## DeHydrogenases, Short chain (C55A6.3), Caenorhabditis elegans [P90778]

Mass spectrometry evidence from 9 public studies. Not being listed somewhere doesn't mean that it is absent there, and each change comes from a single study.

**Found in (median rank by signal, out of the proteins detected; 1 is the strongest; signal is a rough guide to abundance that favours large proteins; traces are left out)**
- dauer larva [rank 1400 of 3100 (1 study)]
- whole organism [rank 2100 of 5300 (1 study)]
- whole body [rank 3100 of 5100 (3 studies, 3100 to 3500)]
- whole animal [rank 3700 of 6000 (1 study)]

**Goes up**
- whole adult Caenorhabditis elegans worms fed E. coli HT115 | adult day 12 vs adult day 2, both control RNAi | 1.8× (n=5)

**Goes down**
- whole daf-2(e1370) mutant Caenorhabditis elegans larvae | L3 larvae (exiting dauer) vs dauer larvae | 18× (n=3)
- insoluble protein aggregates from Caenorhabditis elegans | day 6 vs day 0, wild type | 1.5× (n=3)
- 1-day-old adult Caenorhabditis elegans wild-type worms | cisplatin (300 ug/ml, 6 h) vs untreated | 2.3× (n=4)